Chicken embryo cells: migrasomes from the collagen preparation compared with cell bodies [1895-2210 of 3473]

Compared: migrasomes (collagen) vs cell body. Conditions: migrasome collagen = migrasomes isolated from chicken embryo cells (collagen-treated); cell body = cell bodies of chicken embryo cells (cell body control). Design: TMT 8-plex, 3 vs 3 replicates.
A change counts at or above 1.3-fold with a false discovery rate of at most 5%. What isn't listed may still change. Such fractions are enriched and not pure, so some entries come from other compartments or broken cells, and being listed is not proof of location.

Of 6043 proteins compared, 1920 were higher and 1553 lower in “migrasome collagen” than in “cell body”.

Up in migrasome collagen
SH3 domain-containing protein (MIA3): 2.3-fold, 3/3 agree; Uncharacterized protein (LRRC75A): 2.3-fold, 3/3 agree; Uncharacterized protein (IFI30): 2.3-fold, 3/3 agree; Palmitoyl-protein hydrolase 1 (PPT1): 2.3-fold, 3/3 agree; J domain-containing protein (DNAJB12): 2.3-fold, 3/3 agree; Post-GPI attachment to proteins factor 1 (PGAP1): 2.3-fold, 3/3 agree; FERM domain-containing protein (FRMD6): 2.3-fold, 3/3 agree; Cell cycle control protein (TMEM30A): 2.3-fold, 3/3 agree; Amidase domain-containing protein (FAAH): 2.3-fold, 3/3 agree; Carbohydrate sulfotransferase (CHST12): 2.3-fold, 3/3 agree; Uncharacterized protein (LOC107049953): 2.3-fold, 3/3 agree; Palmitoyltransferase (ZDHHC17): 2.3-fold, 3/3 agree; Out at first protein homolog (oaf): 2.3-fold, 3/3 agree; Rho-GAP domain-containing protein (ARHGAP28): 2.3-fold, 3/3 agree; Calreticulin (CALR3): 2.3-fold, 3/3 agree; 60S ribosomal protein L21 (RPL21): 2.3-fold, 3/3 agree; GM2 ganglioside activator (RCJMB04_14a17): 2.3-fold, 3/3 agree; FERM domain-containing protein (EPB41L3): 2.3-fold, 3/3 agree; Phospholipase (PLD1): 2.3-fold, 3/3 agree; Protein phosphatase 1 regulatory inhibitor subunit 1A (A0A3Q3A6C1): 2.3-fold, 3/3 agree; Uncharacterized protein (CLSTN1): 2.3-fold, 3/3 agree; Glucosylceramidase (LOC107050229): 2.3-fold, 3/3 agree; Peptide-O-fucosyltransferase (POFUT2): 2.3-fold, 3/3 agree; 2-hydroxyacyl-CoA lyase 2 (ILVBL): 2.3-fold, 3/3 agree; Uncharacterized protein (MMP23A): 2.3-fold, 3/3 agree; Peptide O-xylosyltransferase 1 (XYLT1): 2.3-fold, 3/3 agree; Protein-tyrosine-phosphatase (PTPRM): 2.3-fold, 3/3 agree.
PIPK domain-containing protein (PIP4K2B): 2.3-fold, 3/3 agree; Transforming growth factor beta-3 proprotein (TGFB3): 2.3-fold, 3/3 agree; GNAS complex locus (GNAS): 2.3-fold, 3/3 agree; Ig-like domain-containing protein (BF1): 2.3-fold, 3/3 agree; Beta-galactosidase (GLB1): 2.3-fold, 3/3 agree; Uncharacterized protein (SLC12A4): 2.3-fold, 3/3 agree; Glutathione transferase (MGST1): 2.3-fold, 3/3 agree; Uncharacterized protein (PIGQ): 2.3-fold, 3/3 agree; Peptidase S1 domain-containing protein (PRSS23): 2.3-fold, 3/3 agree; Ovalbumin (SERPINB14): 2.3-fold, 3/3 agree; RING-CH-type domain-containing protein (MARCH5): 2.3-fold, 3/3 agree; Hexosyltransferase (CHSY3): 2.3-fold, 3/3 agree; Uncharacterized protein (C4BPA): 2.3-fold, 3/3 agree; 2,3-bisphosphoglycerate 3-phosphatase (MINPP1): 2.3-fold, 3/3 agree; SMB domain-containing protein (TINAGL1): 2.3-fold, 3/3 agree; Large ribosomal subunit protein eL27 (RPL27): 2.3-fold, 3/3 agree; Alpha-N-acetylgalactosaminidase (NAGA): 2.3-fold, 3/3 agree; Uncharacterized protein (SLC35A3): 2.3-fold, 3/3 agree; Myogenesis-regulating glycosidase (KIAA1161): 2.3-fold, 3/3 agree; Uncharacterized protein (RASGRP3): 2.3-fold, 3/3 agree; Ubiquitin-like domain-containing protein (UBTD2): 2.3-fold, 3/3 agree; Exostosin domain-containing protein (EXT1): 2.3-fold, 3/3 agree; Uncharacterized protein (ACAP3): 2.3-fold, 3/3 agree; LamGL domain-containing protein (PTX3): 2.3-fold, 3/3 agree; Uncharacterized protein (ITPR2): 2.3-fold, 3/3 agree; Uncharacterized protein (PLA2G15): 2.3-fold, 3/3 agree; Collagen alpha-1(XIV) chain (COL14A1): 2.3-fold, 3/3 agree.
Uncharacterized protein (FGD5): 2.3-fold, 3/3 agree; Integrin-associated protein (CD47): 2.3-fold, 3/3 agree; Non-specific serine/threonine protein kinase (CSNK1G1): 2.3-fold, 3/3 agree; Lysosomal cobalamin transport escort protein LMBD1 (LMBRD1): 2.2-fold, 3/3 agree; J domain-containing protein (DNAJC13): 2.2-fold, 3/3 agree; Carboxypeptidase Q (CPQ): 2.2-fold, 3/3 agree; Nucleoside diphosphate kinase (NME3): 2.2-fold, 3/3 agree; Activation peptide fragment 1 (F2): 2.2-fold, 3/3 agree; Rhomboid domain-containing protein (RHBDF2): 2.2-fold, 3/3 agree; Ribosomal protein L37 (RPL37): 2.2-fold, 3/3 agree; Xylosyl- and glucuronyltransferase LARGE2s (LARGE2): 2.2-fold, 3/3 agree; Secreted phosphoprotein 2 (SPP2): 2.2-fold, 3/3 agree; Uncharacterized protein (HSPA13): 2.2-fold, 3/3 agree; Uncharacterized protein (ACOT8): 2.2-fold, 3/3 agree; Protein O-linked-mannose beta-1,4-N-acetylglucosaminyltransferase 2 (POMGNT2): 2.2-fold, 3/3 agree; Sulfatase domain-containing protein (ARSB): 2.2-fold, 3/3 agree; Glutaminyl-peptide cyclotransferase (QPCTL): 2.2-fold, 3/3 agree; GTPase HRas (HRAS): 2.2-fold, 3/3 agree; N-acetyltransferase domain-containing protein (NAT8B): 2.2-fold, 3/3 agree; Large ribosomal subunit protein uL16 (RPL10): 2.2-fold, 3/3 agree; Uncharacterized protein (C7): 2.2-fold, 3/3 agree; Transmembrane protein 63B (E1C7I8): 2.2-fold, 3/3 agree; Uncharacterized protein (COMTD1): 2.2-fold, 3/3 agree; P2X purinoceptor (P2X1): 2.2-fold, 3/3 agree; Sigma non-opioid intracellular receptor 1 (SIGMAR1): 2.2-fold, 3/3 agree; Tyrosine-protein kinase Yes (YES1): 2.2-fold, 3/3 agree; Uncharacterized protein (ACP2): 2.2-fold, 3/3 agree.
Ig-like domain-containing protein (ISLR): 2.2-fold, 3/3 agree; Ras homolog family member G (RHOG): 2.2-fold, 3/3 agree; ANK_REP_REGION domain-containing protein (ANKRD49): 2.2-fold, 3/3 agree; S5A_REDUCTASE domain-containing protein (TECR): 2.2-fold, 3/3 agree; Uncharacterized protein (NTNG1): 2.2-fold, 3/3 agree; Ras-related protein Rab-10 (RAB10): 2.2-fold, 3/3 agree; Fam20C domain-containing protein (FAM20C): 2.2-fold, 3/3 agree; Uncharacterized protein (RAC2): 2.2-fold, 3/3 agree; Tyrosine-protein kinase JAK2 (JAK2): 2.2-fold, 3/3 agree; Hyaluronidase (HYAL2): 2.2-fold, 3/3 agree; TAP binding protein (TPN): 2.2-fold, 3/3 agree; Uncharacterized protein (SPPL3): 2.2-fold, 3/3 agree; Acyl-CoA dehydrogenase family member 11 (ACAD11): 2.2-fold, 3/3 agree; Uncharacterized protein (C25H1ORF43): 2.2-fold, 3/3 agree; Uncharacterized protein (SNTB2): 2.2-fold, 3/3 agree; Signal peptidase complex subunit 3 (SPCS3): 2.2-fold, 3/3 agree; Sodium/potassium-transporting ATPase subunit alpha-3 (ATP1A3): 2.2-fold, 3/3 agree; Acyl-coenzyme A oxidase (ACOX3): 2.2-fold, 3/3 agree; Platelet-derived growth factor D (PDGFD): 2.2-fold, 3/3 agree; 60S ribosomal protein L29 (RPL29): 2.2-fold, 3/3 agree; Uncharacterized protein (LPCAT1): 2.2-fold, 3/3 agree; Uncharacterized protein (CD109): 2.2-fold, 3/3 agree; Paladin (PALD1): 2.2-fold, 3/3 agree; RING-type domain-containing protein (MGRN1): 2.2-fold, 3/3 agree; Thioredoxin domain-containing protein (TXNDC16): 2.2-fold, 3/3 agree; 40S ribosomal protein S8 (RPS8): 2.2-fold, 3/3 agree; Uncharacterized protein (RRAS): 2.2-fold, 3/3 agree.
Protein-tyrosine sulfotransferase (TPST2): 2.2-fold, 3/3 agree; AP3A hydrolase (ENPP4): 2.2-fold, 3/3 agree; Cystatin (P01038): 2.2-fold, 3/3 agree; BTB domain-containing protein (KCTD12): 2.2-fold, 3/3 agree; P2X purinoceptor (P2RX4): 2.2-fold, 3/3 agree; Uncharacterized protein (EFR3B): 2.2-fold, 3/3 agree; 60S ribosomal protein L37a (RPL37A): 2.2-fold, 3/3 agree; Uncharacterized protein (RYK): 2.2-fold, 3/3 agree; Uncharacterized protein (TLN2): 2.2-fold, 3/3 agree; Uncharacterized protein (A0A3Q2UDF5): 2.2-fold, 3/3 agree; Uncharacterized protein (ARL6IP1): 2.2-fold, 3/3 agree; Ephrin type-B receptor 5 (EPHB5): 2.2-fold, 3/3 agree; Uncharacterized protein (SLITRK6): 2.2-fold, 3/3 agree; 60S ribosomal protein L35a (RPL35A): 2.2-fold, 3/3 agree; Receptor protein-tyrosine kinase (ERBB2): 2.2-fold, 3/3 agree; 3Beta_HSD domain-containing protein (NSDHL): 2.2-fold, 3/3 agree; Uncharacterized protein (DPP7): 2.2-fold, 3/3 agree; Phosphatidylinositol-3,4,5-trisphosphate 3-phosphatase (TPTE): 2.2-fold, 3/3 agree; TIR domain-containing protein (TLR1B): 2.2-fold, 3/3 agree; Sulfhydryl oxidase 1 (QSOX1): 2.2-fold, 3/3 agree; Uncharacterized protein (RPL3): 2.2-fold, 3/3 agree; Serine/threonine-protein kinase (PRKD1): 2.2-fold, 3/3 agree; EGF-like domain-containing protein (HHIP): 2.2-fold, 3/3 agree; Uncharacterized protein (AGA): 2.2-fold, 3/3 agree; Hexosyltransferase (B3GNT9): 2.2-fold, 3/3 agree; Thioredoxin reductase-like selenoprotein T (SELENOT): 2.2-fold, 3/3 agree; Uncharacterized protein (SDR16C5): 2.1-fold, 3/3 agree.
Secretory carrier-associated membrane protein (SCAMP4): 2.1-fold, 3/3 agree; MHC class II beta chain 2 (BLB2): 2.1-fold, 3/3 agree; Uncharacterized protein (ADGRF5): 2.1-fold, 3/3 agree; AB hydrolase-1 domain-containing protein (ABHD6): 2.1-fold, 3/3 agree; Calcium load-activated calcium channel (TMCO1): 2.1-fold, 3/3 agree; Monocyte differentiation antigen CD14 (CD14): 2.1-fold, 3/3 agree; Sulfotransferase (CHST2): 2.1-fold, 3/3 agree; Uncharacterized protein (A0A3Q3ALH5): 2.1-fold, 3/3 agree; GDP-fucose protein O-fucosyltransferase 1 (POFUT1): 2.1-fold, 3/3 agree; Myosin-11 (MYH11): 2.1-fold, 3/3 agree; Cytochrome b5 heme-binding domain-containing protein (FADS1): 2.1-fold, 3/3 agree; Uncharacterized protein (TMEM87B): 2.1-fold, 3/3 agree; Amine oxidase (MAOA): 2.1-fold, 3/3 agree; Uncharacterized protein (FAM234A): 2.1-fold, 3/3 agree; Protein kinase C (PRKCA): 2.1-fold, 3/3 agree; VWFA domain-containing protein (ITGA11): 2.1-fold, 3/3 agree; Uncharacterized protein (CPNE2): 2.1-fold, 3/3 agree; E3 ubiquitin-protein ligase RNF170 (RNF170): 2.1-fold, 3/3 agree; Vitelline membrane outer layer protein 1 (VMO1): 2.1-fold, 3/3 agree; Dystrophin (DMD): 2.1-fold, 3/3 agree; EPB41: 2.1-fold, 3/3 agree; Uncharacterized protein (AADAC): 2.1-fold, 3/3 agree; SUN domain-containing protein (SUN2): 2.1-fold, 3/3 agree.

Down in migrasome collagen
Exosome complex component RRP45 (EXOSC9): 1.6-fold, 3/3 agree; Uncharacterized protein (RMDN1): 1.6-fold, 3/3 agree; CYTOSOL_AP domain-containing protein (NPEPL1): 1.6-fold, 3/3 agree; WD repeat-containing protein 82 (WDR82): 1.6-fold, 3/3 agree; High mobility group protein B2 (HMGB2): 1.6-fold, 3/3 agree; Uncharacterized protein (SAP30BP): 1.6-fold, 3/3 agree; NOL1/NOP2/Sun domain family member 2 (NSUN2): 1.6-fold, 3/3 agree; Uncharacterized protein (METTL3): 1.6-fold, 3/3 agree; Uncharacterized protein (AFDN): 1.6-fold, 3/3 agree; Protein kinase domain-containing protein (CDC2L1): 1.6-fold, 3/3 agree; Uncharacterized protein (CHMP4C): 1.6-fold, 3/3 agree; Major vault protein (MVP): 1.6-fold, 3/3 agree; Phosphoacetylglucosamine mutase (PGM3): 1.6-fold, 3/3 agree; Glyceraldehyde-3-phosphate dehydrogenase (GAPDH): 1.6-fold, 3/3 agree; Uncharacterized protein (NUP133): 1.6-fold, 3/3 agree; Uncharacterized protein (CBFB): 1.6-fold, 3/3 agree; AH domain-containing protein (ARFIP1): 1.6-fold, 3/3 agree.
Costars domain-containing protein (ABRACL): 1.6-fold, 3/3 agree; SUMO-activating enzyme subunit 2 (UBA2): 1.6-fold, 3/3 agree; Uncharacterized protein (SUGP1): 1.6-fold, 3/3 agree; PITH domain-containing protein (PITHD1): 1.6-fold, 3/3 agree; Adseverin (SCIN): 1.6-fold, 3/3 agree; UMP-CMP kinase (CMPK): 1.6-fold, 3/3 agree; SRA1 domain-containing protein (SRA1): 1.6-fold, 3/3 agree; Bms1-type G domain-containing protein (SMG6): 1.6-fold, 3/3 agree; YTH domain-containing protein (YTHDF3): 1.6-fold, 3/3 agree; CAP-Gly domain-containing linker protein 1 (CLIP1): 1.6-fold, 3/3 agree; F-actin monooxygenase (MICAL2): 1.6-fold, 3/3 agree; Hydrolase_4 domain-containing protein (MGLL): 1.6-fold, 3/3 agree; WD repeat-containing protein 18 (WDR18): 1.6-fold, 3/3 agree; DNA ligase (LIG3): 1.6-fold, 3/3 agree; Small nuclear ribonucleoprotein Sm D1 (SNRPD1): 1.6-fold, 3/3 agree; SWIB domain-containing protein (SMARCD1): 1.6-fold, 3/3 agree; Adrenodoxin, mitochondrial (FDX1): 1.6-fold, 3/3 agree.
Dihydropyrimidine dehydrogenase (DPYD): 1.6-fold, 3/3 agree; Uncharacterized protein (ITSN2): 1.6-fold, 3/3 agree; Uncharacterized protein (SIK3): 1.6-fold, 3/3 agree; Tubulin alpha chain (LOC100857858): 1.6-fold, 3/3 agree; PHD-type domain-containing protein (RSF1): 1.6-fold, 3/3 agree; Uncharacterized protein (PDXDC1): 1.6-fold, 3/3 agree; WD_REPEATS_REGION domain-containing protein (NEDD1): 1.6-fold, 3/3 agree; NSFL1 cofactor p47 (NSFL1C): 1.6-fold, 3/3 agree; Tr-type G domain-containing protein (EFL1): 1.6-fold, 3/3 agree; PIGY upstream reading frame (A0A1D5PHD6): 1.6-fold, 3/3 agree; PARP1: 1.6-fold, 3/3 agree; PABS domain-containing protein (SMS): 1.6-fold, 3/3 agree; Phoenixin (SMIM20): 1.6-fold, 3/3 agree; SUZ RNA-binding domain-containing (SZRD1): 1.6-fold, 3/3 agree; Uncharacterized protein (PRPF39): 1.6-fold, 3/3 agree; Long-chain-fatty-acid--CoA ligase ACSBG2 (ACSBG2): 1.6-fold, 3/3 agree; Eukaryotic translation initiation factor 5 (EIF5): 1.6-fold, 3/3 agree.
Lariat debranching enzyme (DBR1): 1.6-fold, 3/3 agree; Asparagine--tRNA ligase (NARS): 1.6-fold, 3/3 agree; Protein CASC3 (CASC3): 1.6-fold, 3/3 agree; t-SNARE coiled-coil homology domain-containing protein (STX17): 1.6-fold, 3/3 agree; Elongation factor 1-beta (EEF1B2): 1.6-fold, 3/3 agree; RING-type domain-containing protein (RNF213): 1.6-fold, 3/3 agree; Protein kinase domain-containing protein (LOC107050551): 1.6-fold, 3/3 agree; Tripartite motif containing 33 (TRIM33): 1.6-fold, 3/3 agree; Cystathionine gamma-lyase (CTH): 1.6-fold, 3/3 agree; Tyrosine-protein phosphatase non-receptor type (PTPN6): 1.6-fold, 3/3 agree; HRDC domain-containing protein (EXOSC10): 1.6-fold, 3/3 agree; Uncharacterized protein (POGZ): 1.6-fold, 3/3 agree; Uncharacterized protein (IGBP1): 1.6-fold, 3/3 agree; Nudix hydrolase domain-containing protein (NUDT4): 1.6-fold, 3/3 agree; Uncharacterized protein (VEZF1): 1.6-fold, 3/3 agree; Histone acetyltransferase type B catalytic subunit (HAT1): 1.6-fold, 3/3 agree; Uncharacterized protein (CSDE1): 1.5-fold, 3/3 agree.
Uncharacterized protein (SYTL4): 1.5-fold, 3/3 agree; RING-type domain-containing protein (RBX1): 1.5-fold, 3/3 agree; Uncharacterized protein (ADNP): 1.5-fold, 3/3 agree; Small nuclear ribonucleoprotein G (SNRPGP15): 1.5-fold, 3/3 agree; Uncharacterized protein (PRKX): 1.5-fold, 3/3 agree; Uncharacterized protein (TEX30): 1.5-fold, 3/3 agree; HTH La-type RNA-binding domain-containing protein (LARP4): 1.5-fold, 3/3 agree; Biogenesis of lysosome-related organelles complex 1 subunit 5 (BLOC1S5): 1.5-fold, 3/3 agree; Protein-tyrosine-phosphatase (PTPN1): 1.5-fold, 3/3 agree; High mobility group protein B3 (HMGB3): 1.5-fold, 3/3 agree; Uncharacterized protein (GALK1): 1.5-fold, 3/3 agree; Connective tissue growth factor (NOV): 1.5-fold, 3/3 agree; PH domain-containing protein (PLEKHA6): 1.5-fold, 3/3 agree; Endo/exonuclease/phosphatase domain-containing protein (NOCT): 1.5-fold, 3/3 agree; Calponin-homology (CH) domain-containing protein (IGSF9): 1.5-fold, 3/3 agree; Clustered mitochondria protein homolog (CLUH): 1.5-fold, 3/3 agree; Eukaryotic translation initiation factor 3 subunit A (EIF3A): 1.5-fold, 3/3 agree.
Putative lipoyltransferase 2, mitochondrial (LIPT2): 1.5-fold, 3/3 agree; GST N-terminal domain-containing protein (CLIC3): 1.5-fold, 3/3 agree; Pre-mRNA-splicing factor SPF27 (BCAS2): 1.5-fold, 3/3 agree; SEC7 domain-containing protein (ARFGEF1): 1.5-fold, 3/3 agree; Flap endonuclease 1 (FEN1): 1.5-fold, 3/3 agree; Importin subunit alpha (KPNA6): 1.5-fold, 3/3 agree; Mitochondrial genome maintenance exonuclease 1 (MGME1): 1.5-fold, 3/3 agree; Multivesicular body subunit 12A (MVB12A): 1.5-fold, 3/3 agree; Uncharacterized protein (HSPA4L): 1.5-fold, 3/3 agree; Uncharacterized protein (SEH1L): 1.5-fold, 3/3 agree; Xylulose kinase (XYLB): 1.5-fold, 3/3 agree; CIDE-N domain-containing protein (DFFA): 1.5-fold, 3/3 agree; MBD domain-containing protein (MBD3): 1.5-fold, 3/3 agree; Ribonuclease H2 subunit B (RNASEH2B): 1.5-fold, 3/3 agree; Cytosolic Fe-S cluster assembly factor NUBP1 (NUBP1): 1.5-fold, 3/3 agree; General transcription factor TFIIB (GTF2B): 1.5-fold, 3/3 agree; Selenide, water dikinase (SEPHS2L): 1.5-fold, 3/3 agree.
DUF1681 domain-containing protein (NECAP2): 1.5-fold, 3/3 agree; WD_REPEATS_REGION domain-containing protein (RBBP5): 1.5-fold, 3/3 agree; GDP-D-mannose dehydratase (GMDS): 1.5-fold, 3/3 agree; CS domain-containing protein (NUDCD2): 1.5-fold, 3/3 agree; ANK_REP_REGION domain-containing protein (NFKBIE): 1.5-fold, 3/3 agree; Uncharacterized protein (CBR3): 1.5-fold, 3/3 agree; Uncharacterized protein (GGA3): 1.5-fold, 3/3 agree; Double-strand break repair protein (MRE11): 1.5-fold, 3/3 agree; DEAQ-box RNA dependent ATPase 1 (DQX1): 1.5-fold, 3/3 agree; Beta-lactamase-like protein 2 (LACTB2): 1.5-fold, 3/3 agree; Adenylyltransferase and sulfurtransferase MOCS3 (MOCS3): 1.5-fold, 3/3 agree; Splicing regulatory glutamic acid and lysine rich protein 1 (A0A1D5PFW3): 1.5-fold, 3/3 agree; Uncharacterized protein (DDI2): 1.5-fold, 3/3 agree; Protein kinase domain-containing protein (CSNK1D): 1.5-fold, 3/3 agree; High mobility group protein B1 (HMGB1): 1.5-fold, 3/3 agree; Target of Myb protein 1 (TOM1): 1.5-fold, 3/3 agree; Peptidase_M3 domain-containing protein (THOP1): 1.5-fold, 3/3 agree.
Uncharacterized protein (TANGO2): 1.5-fold, 3/3 agree; RNA 3'-terminal phosphate cyclase (RTCA): 1.5-fold, 3/3 agree; Brix domain-containing protein (IMP4): 1.5-fold, 3/3 agree; Uncharacterized protein (A0A3Q2UI73): 1.5-fold, 3/3 agree; Histone-binding protein RBBP7 (RBBP7): 1.5-fold, 3/3 agree; 5-aminolevulinate synthase, non-specific, mitochondrial (ALAS1): 1.5-fold, 3/3 agree; Tankyrase 1 binding protein 1 (TNKS1BP1): 1.5-fold, 3/3 agree; Uncharacterized protein (ELL): 1.5-fold, 3/3 agree; Uncharacterized protein (C19orf25): 1.5-fold, 3/3 agree; Ensconsin (MAP7): 1.5-fold, 3/3 agree; DNA helicase (F1NH79): 1.5-fold, 3/3 agree; Uncharacterized protein (SUGT1): 1.5-fold, 3/3 agree; TPR_REGION domain-containing protein (CTR9): 1.5-fold, 3/3 agree; Protein strawberry notch homolog 1 (SBNO1): 1.5-fold, 3/3 agree; Uncharacterized protein (CASP9): 1.5-fold, 3/3 agree; Uncharacterized protein (PPWD1): 1.5-fold, 3/3 agree; Uncharacterized protein (A0A3Q2UIZ8): 1.5-fold, 3/3 agree.
Cysteine and histidine-rich domain-containing protein 1 (CHORDC1): 1.5-fold, 3/3 agree; Receptor expression-enhancing protein (REEP3): 1.5-fold, 3/3 agree; Insulin-like growth factor 2 mRNA-binding protein 3 (IGF2BP3): 1.5-fold, 3/3 agree; tRNA dimethylallyltransferase (TRIT1): 1.5-fold, 3/3 agree; Apovitellenin-1 (P02659): 1.5-fold, 3/3 agree; Phosphoenolpyruvate carboxykinase [GTP], mitochondrial (PCK2): 1.5-fold, 3/3 agree; Uncharacterized protein (MTDH): 1.5-fold, 3/3 agree; Uncharacterized protein (MED27): 1.5-fold, 3/3 agree; Forkhead box O3 (FOXO3): 1.5-fold, 3/3 agree; Caspase-3 (CASP3): 1.5-fold, 3/3 agree; Uncharacterized protein (TNRC6B): 1.5-fold, 3/3 agree; 14 kDa phosphohistidine phosphatase (PHPT1): 1.5-fold, 3/3 agree; Uncharacterized protein (RBSN): 1.5-fold, 3/3 agree; DNA helicase (MCM5): 1.5-fold, 3/3 agree; RanBD1 domain-containing protein (RANBP1): 1.5-fold, 3/3 agree; Gamma-ECS (GCLC): 1.5-fold, 3/3 agree; Uncharacterized protein (PKP2): 1.5-fold, 3/3 agree.
Cyclin-dependent kinase inhibitor 1B (CDKN1B): 1.5-fold, 3/3 agree; Uncharacterized protein (RCOR1): 1.5-fold, 3/3 agree; Clat_adaptor_s domain-containing protein (AP3S2): 1.5-fold, 3/3 agree; Uncharacterized protein (CPSF3): 1.5-fold, 3/3 agree; Non-specific serine/threonine protein kinase (OXSR1): 1.5-fold, 3/3 agree.